Zymomonas mobilis ZMO1047 Phosphate-binding protein PstS

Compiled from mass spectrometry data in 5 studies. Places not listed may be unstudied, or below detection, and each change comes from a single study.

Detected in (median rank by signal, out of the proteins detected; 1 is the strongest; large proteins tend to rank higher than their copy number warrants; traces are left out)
cultured cells	no. 560 of 1500 (5 studies, 360 to 600)

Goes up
cellobiose-adapted growth vs glucose growth [cell pellets of Zymomonas mobilis ZM4 expressing Caulobacter crescentus glycosyl hydrolase GH3]: 1.8-fold (n=3)
sucrose-adapted growth vs glucose growth [cell pellets of Zymomonas mobilis ZM4 expressing Caulobacter crescentus glycosyl hydrolase GH3]: 1.6-fold (n=3)
0.3 M ethanol vs untreated minimal medium [Zymomonas mobilis ZM4 cultures grown anaerobically]: 1.5-fold (n=3)
0.6 M ethanol vs untreated minimal medium [Zymomonas mobilis ZM4 cultures grown anaerobically]: 1.8-fold (n=3)
0.8 M ethanol vs untreated minimal medium [Zymomonas mobilis ZM4 cultures grown anaerobically]: 2-fold (n=3)
0.1 M isobutanol vs untreated minimal medium [Zymomonas mobilis ZM4 cultures grown anaerobically]: 1.8-fold (n=4)
0.15 M isobutanol vs untreated minimal medium [Zymomonas mobilis ZM4 cultures grown anaerobically]: 5.7-fold (n=4)